# VPS36 – Vacuolar protein sorting 36 homolog in Chlorocebus sabaeus [A0A0D9RYJ8]

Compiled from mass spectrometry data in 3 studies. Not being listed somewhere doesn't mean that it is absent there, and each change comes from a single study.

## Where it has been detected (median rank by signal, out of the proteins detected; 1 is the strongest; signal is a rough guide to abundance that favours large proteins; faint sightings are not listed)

• Vero E6 cells (Chlorocebus sabaeus with Severe acute respiratory syndrome coronavirus 2)  no. 2400 of 5300 (2 studies, 2100 to 2700)
• Vero E6 cells  no. 3100 of 6100 (1 study)
• COS-7 cells  no. 4100 of 7900 (1 study)